## Sperm annulus positionning complex subunit Chibby3 (CBY3), Homo sapiens

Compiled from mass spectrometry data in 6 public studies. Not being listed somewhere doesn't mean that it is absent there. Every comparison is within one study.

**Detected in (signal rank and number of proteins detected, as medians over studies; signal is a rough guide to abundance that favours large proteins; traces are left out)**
- sperm — rank 2400 of 4500 (4 studies, 1500 to 3300)
- KCNR cells — rank 6000 of 8700 (1 study)
- SH-SY5Y cells — rank 6000 of 8700 (1 study)

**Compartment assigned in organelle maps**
- cytosol (UniProt gives cell projection and cilium) — NCI-H1975 cells